Tst, Thiosulfate sulfurtransferase in Mus musculus [P52196] (entries 1 to 198 of 397)

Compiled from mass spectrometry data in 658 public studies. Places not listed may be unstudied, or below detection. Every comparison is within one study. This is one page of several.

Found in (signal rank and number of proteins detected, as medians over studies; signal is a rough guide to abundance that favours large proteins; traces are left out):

• primary hepatocytes; #130 of 4900 (2 studies, 41 to 220)
• hepatocytes; #120 of 3600 (6 studies, 45 to 360)
• intestinal epithelial cells; #170 of 7300 (1 study)
• liver; #130 of 4300 (99 studies, middle half 100 to 200)
• proximal colon; #190 of 5900 (1 study)
• type II pneumocytes; #100 of 1600 (1 study)
• large intestine; #220 of 7300 (1 study)
• trachea; #100 of 1300 (1 study)
• midbrain; #210 of 5100 (1 study)
• colon enterocytes; #120 of 1500 (1 study)
• kidney tubules; #260 of 6100 (2 studies, 230 to 280)
• colon absorptive progenitor cells; #140 of 1600 (1 study)
• distal colon; #280 of 6000 (1 study)
• alveolar type 2 cells; #220 of 3700 (1 study)
• gastric epithelial cells; #250 of 4400 (1 study)
• stomach; #400 of 7700 (3 studies, 330 to 770)
• colon crypt stem cells; #190 of 1600 (1 study)
• cortical thymic epithelial cells; #270 of 2900 (1 study)
• cecum; #340 of 4200 (1 study)
• gonadal adipose tissue; #420 of 6400 (1 study)
• colon epithelial cells; #410 of 5800 (4 studies, 120 to 950)
• prostate; #310 of 3100 (2 studies, 100 to 510)
• ovary; #460 of 6900 (2 studies, 260 to 670)
• adipose tissue; #500 of 6500 (1 study)
• brainstem; #430 of 5000 (2 studies, 370 to 490)
• astrocytes; #510 of 6800 (2 studies, 54 to 970)
• kidney; #450 of 4800 (28 studies, middle half 360 to 590)
• tendon; #400 of 3600 (1 study)
• hepatoma cells; #630 of 8600 (1 study)
• lung; #490 of 5000 (22 studies, middle half 330 to 690)
• brain endothelial cells; #460 of 4300 (5 studies, 310 to 1300)
• kidney (Mus musculus with Mouse kidney parvovirus); #340 of 2100 (1 study)
• subcutaneous white adipose tissue; #590 of 6100 (3 studies, 260 to 690)
• colon secretory progenitor cells; #260 of 1100 (1 study)
• testis; #540 of 4800 (10 studies, middle half 480 to 710)
• corpus callosum; #580 of 5100 (2 studies, 460 to 690)
• pancreatic cancer organoids; #580 of 5100 (1 study)
• colon; #500 of 3400 (11 studies, middle half 450 to 580)
• 3T3-L1 adipocytes; #430 of 2200 (1 study)
• bronchoalveolar lavage fluid; #400 of 1900 (2 studies, 320 to 480)
• spinal cord; #530 of 3300 (6 studies, 440 to 720)
• intestinal crypts; #610 of 4100 (1 study)
• cortical GFP-negative cells; #600 of 3900 (2 studies, 590 to 610)
• dentate gyrus; #600 of 3800 (2 studies, 220 to 990)
• pancreas; #690 of 4800 (4 studies, 590 to 1100)
• LM3 cells; #760 of 5800 (1 study)
• reprogrammed hepatocytes; #620 of 3800 (1 study)
• NCU10K cells; #610 of 3600 (1 study)
• cerebellum; #610 of 3500 (12 studies, middle half 480 to 730)
• cortical cultures; #670 of 4200 (1 study)
• pancreatic epithelial cells; #760 of 5400 (1 study)
• olfactory bulb; #640 of 3600 (3 studies, 550 to 670)
• brown adipose tissue; #660 of 3800 (12 studies, middle half 570 to 820)
• colon tuft cells; #320 of 830 (1 study)
• saliva; #570 of 2700 (1 study)
• cortex; #560 of 2500 (5 studies, 320 to 1200)
• kidney cortex; #500 of 1800 (1 study)
• cortical astrocytes; #740 of 3900 (2 studies, 430 to 1000)
• right ventricle; #820 of 4800 (4 studies, 700 to 1100)
• hypothalamus; #750 of 3900 (9 studies, middle half 620 to 790)
• colon epithelium (Mus musculus with Citrobacter rodentium); #970 of 6300 (1 study)
• cortical cultures (Mus musculus with Human alphaherpesvirus 1); #780 of 4100 (1 study)
• forebrain; #840 of 4700 (2 studies, 600 to 1100)
• frontal cortex; #800 of 4200 (3 studies, 560 to 830)
• thoracic aorta; #820 of 4400 (2 studies, 420 to 1200)
• cerebral cortex; #840 of 4500 (15 studies, middle half 630 to 1100)
• brain; #840 of 4400 (45 studies, middle half 660 to 1100)
• ventral tegmental area; #720 of 3200 (1 study)
• thymus; #1100 of 7900 (2 studies, 900 to 1400)
• heart infarct border zone; #700 of 2900 (1 study)
• hippocampus; #820 of 4100 (45 studies, middle half 710 to 980)
• hippocampal slice culture; #540 of 1800 (1 study)
• Paneth cells (Mus musculus with Salmonella enterica); #890 of 4600 (1 study)
• skeletal muscle fibers; #570 of 1800 (1 study)
• right atrium; #980 of 5500 (2 studies, 730 to 1200)
• thalamus; #950 of 5200 (2 studies, 740 to 1200)
• mixed forebrain culture; #780 of 3300 (1 study)
• hippocampal neurons; #1200 of 7300 (2 studies, 1000 to 1300)
• left ventricle; #930 of 4700 (6 studies, 480 to 1100)
• Paneth cells; #950 of 4600 (1 study)
• colon (Mus musculus with Citrobacter rodentium); #970 of 4700 (1 study)
• gonadal white adipose tissue; #460 of 1000 (1 study)
• Y1 cells; #830 of 3400 (1 study)
• muscle-tendon junction; #840 of 3400 (1 study)
• feces (microbial community with Mus musculus); #340 of 530 (2 studies, 170 to 510)
• epididymal white adipose tissue; #1000 of 4800 (5 studies, 850 to 2900)
• sublingual gland; #930 of 3900 (1 study)
• gastrocnemius muscle; #890 of 3400 (5 studies, 500 to 1200)
• colonic mucus; #600 of 1500 (1 study)
• rectus femoris muscle; #800 of 2700 (1 study)
• prefrontal cortex; #1200 of 5600 (4 studies, 930 to 1400)
• lung neutrophils; #1000 of 4000 (2 studies, 550 to 1500)
• Hepa 1-6 cells; #1300 of 6100 (2 studies)
• cortico-hippocampal neurons; #1000 of 3800 (1 study)
• lacrimal gland; #640 of 1500 (1 study)
• striatum; #1200 of 5400 (8 studies, middle half 1000 to 1500)
• skeletal muscle; #960 of 3200 (14 studies, middle half 740 to 1200)
• ileum; #1300 of 6100 (1 study)
• soleus muscle; #1100 of 4200 (7 studies, 460 to 1400)
• submandibular gland; #1100 of 3900 (1 study)
• heart; #1000 of 3600 (31 studies, middle half 850 to 1200)
• lung tumor; #1200 of 5000 (2 studies, 710 to 1800)
• circle of Willis; #1100 of 4000 (1 study)
• AML12 cells; #1100 of 4100 (3 studies, 1100 to 1400)
• hepatocellular carcinoma tumor; #600 of 1100 (1 study)
• left atrium; #1300 of 5300 (2 studies, 750 to 1900)
• heart left ventricle; #1200 of 4600 (4 studies, 760 to 2200)
• medial prefrontal cortex; #900 of 2400 (1 study)
• liver-recruited macrophages; #1300 of 4600 (1 study)
• MH22a cells; #1500 of 6300 (1 study)
• cardiomyocytes; #800 of 1800 (3 studies, 390 to 970)
• spinal cord stem cell cultures; #1300 of 4900 (1 study)
• visceral adipose tissue; #1800 of 8700 (1 study)
• abscess interface (Mus musculus with Staphylococcus aureus); #890 of 2200 (1 study)
• dentate gyrus granule cell layer; #1200 of 3700 (1 study)
• muscle; #890 of 2200 (2 studies, 550 to 1200)
• aorta; #1200 of 4000 (4 studies, 1000 to 1500)
• ventral mesencephalon; #750 of 1500 (1 study)
• small intestine epithelium; #1300 of 4200 (2 studies, 650 to 1900)
• neuroblastoma tumor; #1800 of 8200 (2 studies, 720 to 2900)
• medial forebrain bundle; #760 of 1500 (1 study)
• tibialis anterior muscle; #900 of 2000 (3 studies, 570 to 1300)
• motor cortex; #920 of 2100 (1 study)
• aortic root; #1000 of 2400 (1 study)
• nucleus accumbens; #840 of 1700 (4 studies, 490 to 1000)
• intestine; #1800 of 7600 (3 studies, 1500 to 2500)
• paw skin; #1700 of 6900 (2 studies, 1400 to 2000)
• hippocampal CA pyramidal cell layer; #1300 of 3800 (1 study)
• fetal liver HSPCs; #1300 of 3800 (1 study)
• microglia; #1700 of 6000 (9 studies, middle half 1500 to 1900)
• BV-2 cells; #1600 of 5300 (2 studies, 1200 to 2100)
• diaphragm; #1800 of 6100 (1 study)
• glomerulus; #1500 of 4200 (5 studies, 700 to 3200)
• back skin; #1400 of 3600 (1 study)
• suprachiasmatic nucleus; #900 of 1500 (1 study)
• quadriceps muscle; #1600 of 4700 (2 studies, 1300 to 1900)
• subcutaneous adipose tissue; #1900 of 6200 (2 studies, 1300 to 2400)
• liver sinusoidal endothelial cells; #1900 of 6500 (1 study)
• hippocampal graft (Homo sapiens with Mus musculus); #2100 of 7600 (1 study)
• forebrain excitatory neurons; #1600 of 4700 (1 study)
• triceps brachii muscle; #1100 of 2000 (1 study)
• urine; #1100 of 2000 (1 study)
• lung adenocarcinoma cells; #1800 of 5500 (1 study)
• IMG microglial cells; #2200 of 7700 (2 studies, 1900 to 2400)
• kidney glomerulus; #2400 of 8800 (1 study)
• intestinal organoids; #1700 of 4600 (3 studies, 1100 to 2200)
• skin; #1900 of 5400 (2 studies, 1600 to 2100)
• pelvis; #2000 of 6100 (1 study)
• sciatic nerve; #2100 of 6700 (4 studies, 1900 to 3000)
• small intestine; #2000 of 6000 (2 studies, 2000 to 2100)
• jejunum; #2000 of 5400 (3 studies, 1100 to 3000)
• caudate putamen; #1000 of 1500 (1 study)
• B cells; #1600 of 3400 (1 study)
• bone marrow; #2100 of 6200 (3 studies, 1200 to 3100)
• glomeruli; #2700 of 9700 (1 study)
• Ba/F3 cells; #1900 of 4900 (1 study)
• lung fibroblasts; #2300 of 7100 (1 study)
• inhibitory forebrain neurons; #1700 of 3800 (1 study)
• forearm bone; #2200 of 6400 (1 study)
• embryonic cerebral cortex; #2200 of 6200 (2 studies, 2000 to 2400)
• pulmonary artery smooth muscle cells; #1300 of 2200 (1 study)
• MIN6 cells; #2700 of 8300 (1 study)
• kidney abscess (Mus musculus with Staphylococcus aureus); #1400 of 2100 (1 study)
• CGR8 cells; #2300 of 6000 (1 study)
• small cell lung cancer cells; #2300 of 5700 (1 study)
• cecal submucosal edema; #1400 of 2100 (1 study)
• superior mesenteric artery; #1500 of 2400 (1 study)
• femur; #2400 of 6200 (1 study)
• bone marrow neutrophils; #2000 of 4100 (2 studies, 1900 to 2000)
• cerebral microvessels; #1500 of 2300 (1 study)
• fibroblasts; #2200 of 4800 (1 study)
• spleen; #2800 of 7800 (8 studies, middle half 2500 to 3000)
• lens fiber cells; #1500 of 2300 (1 study)
• mIMCD-3 cells; #2300 of 5100 (2 studies, 1900 to 2700)
• round spermatids; #2400 of 5200 (1 study)
• spinal cord macrophages; #3000 of 8400 (1 study)
• pluripotent stem cells; #2800 of 7000 (1 study)
• calvaria; #2200 of 4600 (1 study)
• dorsal root ganglion; #3000 of 7900 (3 studies, 1700 to 3200)
• cancer-associated fibroblasts; #2500 of 5500 (1 study)
• bone marrow-derived dendritic cells; #1700 of 2600 (1 study)
• Purkinje cells; #1800 of 2600 (1 study)
• gonadal white adipocytes; #3100 of 7600 (1 study)
• primary myoblasts; #2300 of 4100 (1 study)
• spermatogonia; #3100 of 7300 (1 study)
• MEF cells; #2600 of 5100 (1 study)
• blood myeloid cells; #2800 of 6000 (1 study)
• blood progenitor cells; #3300 of 8300 (1 study)
• ML-1 cells; #3100 of 7000 (1 study)
• gastruloids; #2600 of 5000 (1 study)
• AML cells; #2900 of 5600 (1 study)
• osteoclasts; #2300 of 3500 (1 study)
• sperm; #2700 of 4700 (2 studies, 1800 to 3500)
• embryonic stem cells; #2800 of 5000 (19 studies, middle half 2200 to 2900)
• forepaw; #2300 of 3500 (1 study)
• KPK cells; #2400 of 3700 (1 study)
• pancreatic cancer cells; #3400 of 7100 (1 study)
• N9 microglia; #3300 of 6300 (1 study)